Extracellular vesicles versus whole conditioned medium from primary human dermal fibroblasts

Dermal fibroblasts from female donors were kept for 72 hours in serum-free medium. Part of the medium was concentrated on a 3 kDa filter, and extracellular vesicles were pelleted from the rest by ultracentrifugation. The vesicle pellet is compared with the concentrated medium, which also holds the soluble secreted proteins.

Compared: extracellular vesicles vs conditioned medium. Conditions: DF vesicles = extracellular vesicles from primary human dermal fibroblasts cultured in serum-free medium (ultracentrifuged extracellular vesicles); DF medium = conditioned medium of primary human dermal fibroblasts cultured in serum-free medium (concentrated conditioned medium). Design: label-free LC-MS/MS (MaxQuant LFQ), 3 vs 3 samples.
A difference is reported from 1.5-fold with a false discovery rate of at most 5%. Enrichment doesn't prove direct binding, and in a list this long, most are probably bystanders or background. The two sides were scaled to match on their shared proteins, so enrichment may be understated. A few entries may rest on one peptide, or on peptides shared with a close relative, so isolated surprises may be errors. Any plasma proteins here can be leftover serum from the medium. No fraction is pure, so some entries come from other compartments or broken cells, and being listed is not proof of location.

Of 521 proteins compared, 134 were enriched.

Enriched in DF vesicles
ANXA6, Annexin A6 [P08133]	520x
ANXA5, Annexin A5 [P08758]	230x
SDCBP, Syntenin-1 [O00560]	140x
ANXA1, Annexin A1 [P04083]	90x
NT5E, 5'-nucleotidase [P21589]	90x
GAPDH, Glyceraldehyde-3-phosphate dehydrogenase [P04406]	44x
MFGE8, Lactadherin [Q08431]	38x
AHNAK, Neuroblast differentiation-associated protein AHNAK [Q09666]	37x
ANXA2/ANXA2P2, Annexin A2 [P07355]	37x
SLC3A2, Amino acid transporter heavy chain SLC3A2 [P08195]	33x
CD81, CD81 antigen [P60033]	30x
TUBB4B, Tubulin beta-4B chain [P68371]	26x
ITGB1, Integrin beta-1 [P05556]	23x
TUBA1A/TUBA3D/TUBA3C, Tubulin alpha-1A chain [Q71U36]	23x
FAP, Prolyl endopeptidase FAP [Q12884]	20x
H2AC20/H2AC18, Histone H2A type 2-C [Q16777]	18x
PSMA1, Proteasome subunit alpha type-1 [P25786]	15x
EEF1A1P5/EEF1A1, Putative elongation factor 1-alpha-like 3 [Q5VTE0]	15x
CAP1, Adenylyl cyclase-associated protein 1 [Q01518]	14x
ANPEP, Aminopeptidase N [P15144]	12x
FERMT2, Fermitin family homolog 2 [Q96AC1]	12x
S100A10, Protein S100-A10 [P60903]	11x
CD59, CD59 glycoprotein [P13987]	11x
LAMP1, Lysosome-associated membrane glycoprotein 1 [P11279]	11x
H2BC14, Histone H2B type 1-M [Q99879]	10x
IQGAP1, Ras GTPase-activating-like protein IQGAP1 [P46940]	9.3x
S100A11, Protein S100-A11 [P31949]	7.8x
H4C1, Histone H4 [P62805]	7.2x
SEPTIN7, Septin-7 [Q16181]	7.1x
THY1, Thy-1 membrane glycoprotein [P04216]	7x
RECK, Reversion-inducing cysteine-rich protein with Kazal motifs [O95980]	6.9x
PDGFRB, Platelet-derived growth factor receptor beta [P09619]	6.8x
S100A6, Protein S100-A6 [P06703]	6.8x
HLA-A, HLA class I histocompatibility antigen, A alpha chain [P04439]	5.4x
PSMA7, Proteasome subunit alpha type-7 [O14818]	4.8x
CLIC1, Chloride intracellular channel protein 1 [O00299]	4.6x
ACTG1, Actin, cytoplasmic 2 [I3L4N8]	4.6x
TNXB, Tenascin-X [P22105]	4.2x
ACTC1/ACTA1, Actin, alpha cardiac muscle 1 [P68032]	4.1x
PGK1, Phosphoglycerate kinase 1 [P00558]	3.9x
EEF2, Elongation factor 2 [P13639]	3.7x
MARCKS, Myristoylated alanine-rich C-kinase substrate [P29966]	3.4x
PKM, Pyruvate kinase PKM [P14618]	3.1x
CFL1, Cofilin-1 [P23528]	2.8x
MYH9, Myosin-9 [P35579]	2.6x

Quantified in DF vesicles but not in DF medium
GNB1, Guanine nucleotide-binding protein G(I)/G(S)/G(T) subunit beta-1 [P62873]	3/3 replicates
MYOF, Myoferlin [Q9NZM1]	3/3 replicates
GNAI2, Guanine nucleotide-binding protein G(i) subunit alpha-2 [P04899]	3/3 replicates
ATP1A1, Sodium/potassium-transporting ATPase subunit alpha-1 [P05023]	3/3 replicates
BSG, Basigin [P35613]	3/3 replicates
ITGA11, Integrin alpha-11 [Q9UKX5]	3/3 replicates
ANXA4, Annexin A4 [P09525]	3/3 replicates
MYO1C, Unconventional myosin-Ic [O00159]	3/3 replicates
ANXA11, Annexin A11 [P50995]	3/3 replicates
ATP2B4, Plasma membrane calcium-transporting ATPase 4 [P23634]	3/3 replicates
RHOA, Transforming protein RhoA [P61586]	3/3 replicates
GNG12, Guanine nucleotide-binding protein G(I)/G(S)/G(O) subunit gamma-12 [Q9UBI6]	3/3 replicates
GNB2, Guanine nucleotide-binding protein G(I)/G(S)/G(T) subunit beta-2 [P62879]	3/3 replicates
STOM, Stomatin [P27105]	3/3 replicates
RAP1B/RAP1BL, Ras-related protein Rap-1b [P61224]	3/3 replicates
PTGFRN, Prostaglandin F2 receptor negative regulator [Q9P2B2]	3/3 replicates
RTN4, Reticulon-4 [Q9NQC3]	3/3 replicates
SCARB2, Lysosome membrane protein 2 [Q14108]	3/3 replicates
RAC1/RAC3, Ras-related C3 botulinum toxin substrate 1 [P63000]	3/3 replicates
ANXA7, Annexin A7 [P20073]	3/3 replicates
PHGDH, D-3-phosphoglycerate dehydrogenase [O43175]	3/3 replicates
ITGA5, Integrin alpha-5 [P08648]	3/3 replicates
SLC1A5, Neutral amino acid transporter B(0) [Q15758]	3/3 replicates
ACTBL2, Beta-actin-like protein 2 [Q562R1]	3/3 replicates
DPP4, Dipeptidyl peptidase 4 [P27487]	3/3 replicates
CD9, CD9 antigen [P21926]	3/3 replicates
MME, Neprilysin [P08473]	3/3 replicates
RAB7A, Ras-related protein Rab-7a [P51149]	3/3 replicates
DYNC1H1, Cytoplasmic dynein 1 heavy chain 1 [Q14204]	3/3 replicates
RAB1A, Ras-related protein Rab-1A [P62820]	3/3 replicates
TUBB6, Tubulin beta-6 chain [Q9BUF5]	3/3 replicates
CD63, CD63 antigen [P08962]	3/3 replicates
CAV1, Caveolin-1 [Q03135]	3/3 replicates
RPS8, Small ribosomal subunit protein eS8 [P62241]	3/3 replicates
UGDH, UDP-glucose 6-dehydrogenase [O60701]	3/3 replicates
CDC42, Cell division control protein 42 homolog [P60953]	3/3 replicates
RPS3, Small ribosomal subunit protein uS3 [P23396]	3/3 replicates
RPL4, Large ribosomal subunit protein uL4 [P36578]	3/3 replicates
GNA11, Guanine nucleotide-binding protein subunit alpha-11 [P29992]	3/3 replicates
RAB5C, Ras-related protein Rab-5C [P51148]	3/3 replicates
GYG1, Glycogenin-1 [P46976]	3/3 replicates
ARF1/ARF3, ADP-ribosylation factor 1 [P84077]	3/3 replicates
GNAS, Guanine nucleotide-binding protein G(s) subunit alpha isoforms short [P63092]	3/3 replicates
PLSCR3, Phospholipid scramblase 3 [Q9NRY6]	3/3 replicates
FTH1, Ferritin heavy chain [P02794]	3/3 replicates
NNMT, Nicotinamide N-methyltransferase [P40261]	3/3 replicates
RRAS, Ras-related protein R-Ras [P10301]	3/3 replicates
NPTN, Neuroplastin [Q9Y639]	3/3 replicates
RPS6, Small ribosomal subunit protein eS6 [P62753]	3/3 replicates
RPS4X, Small ribosomal subunit protein eS4, X isoform [P62701]	3/3 replicates
CYB5R3, NADH-cytochrome b5 reductase 3 [P00387]	3/3 replicates
EHD1, EH domain-containing protein 1 [Q9H4M9]	3/3 replicates
RPS3A, Small ribosomal subunit protein eS1 [P61247]	3/3 replicates
RPL7A, Large ribosomal subunit protein eL8 [P62424]	3/3 replicates
SGCD, Delta-sarcoglycan [Q92629]	3/3 replicates
TSPAN4, Tetraspanin-4 [O14817]	3/3 replicates
ITGA2, Integrin alpha-2 [P17301]	3/3 replicates
MYO1D, Unconventional myosin-Id [O94832]	3/3 replicates
MYO1B, Unconventional myosin-Ib [O43795]	3/3 replicates
RPL7, Large ribosomal subunit protein uL30 [P18124]	3/3 replicates
RPL18, Large ribosomal subunit protein eL18 [Q07020]	3/3 replicates
ENPP1, Ectonucleotide pyrophosphatase/phosphodiesterase family member 1 [P22413]	3/3 replicates
RFTN1, Raftlin [Q14699]	3/3 replicates
RPS18, Small ribosomal subunit protein uS13 [P62269]	3/3 replicates
RPS9, Small ribosomal subunit protein uS4 [P46781]	3/3 replicates
RPL13, Large ribosomal subunit protein eL13 [P26373]	3/3 replicates
RPS2, Small ribosomal subunit protein uS5 [P15880]	3/3 replicates
RAB10, Ras-related protein Rab-10 [P61026]	3/3 replicates
RPL3, Large ribosomal subunit protein uL3 [P39023]	3/3 replicates
OCC1, Overexpressed in colon carcinoma 1 protein [Q8TAD7]	3/3 replicates
RPS11, Small ribosomal subunit protein uS17 [P62280]	3/3 replicates
ITGA3, Integrin alpha-3 [P26006]	3/3 replicates
RALA, Ras-related protein Ral-A [P11233]	3/3 replicates
RPL6, Large ribosomal subunit protein eL6 [Q02878]	3/3 replicates
ITGA4, Integrin alpha-4 [P13612]	3/3 replicates
ATP5F1A, ATP synthase F(1) complex subunit alpha, mitochondrial [P25705]	3/3 replicates
RPL30, Large ribosomal subunit protein eL30 [P62888]	3/3 replicates
RAB14, Ras-related protein Rab-14 [P61106]	3/3 replicates
PDCD6, Programmed cell death protein 6 [O75340]	3/3 replicates
CD151, CD151 antigen [P48509]	3/3 replicates
SLC44A2, Choline transporter-like protein 2 [Q8IWA5]	3/3 replicates
FTL, Ferritin light chain [P02792]	3/3 replicates
CACNA2D1, Voltage-dependent calcium channel subunit alpha-2/delta-1 [P54289]	3/3 replicates
ARF4, ADP-ribosylation factor 4 [P18085]	3/3 replicates
RPL10, Large ribosomal subunit protein uL16 [P27635]	3/3 replicates
RPL15, Large ribosomal subunit protein eL15 [P61313]	3/3 replicates
HSPD1, 60 kDa heat shock protein, mitochondrial [P10809]	3/3 replicates
CCT6A, T-complex protein 1 subunit zeta [P40227]	3/3 replicates
ITGA1, Integrin alpha-1 [P56199]	3/3 replicates

The vesicle pellet is enriched in proteins typical of small vesicles: syntenin-1, CD81, CD59, basigin, integrin beta-1, the Na/K-ATPase and LAMP1. Annexins and small GTPases such as RhoA and Cdc42 are also enriched. Since equal protein was loaded, these are relative enrichments within each preparation.